**Danio rerio Cytochrome b (mt-cyb)**

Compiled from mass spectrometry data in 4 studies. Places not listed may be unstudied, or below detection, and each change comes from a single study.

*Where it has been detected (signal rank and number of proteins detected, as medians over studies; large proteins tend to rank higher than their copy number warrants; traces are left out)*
* retina; no. 120 of 1300 (1 study)
* brain; no. 160 of 800 (1 study)
* heart atrium; no. 450 of 830 (1 study)
* larva; no. 3800 of 6000 (1 study)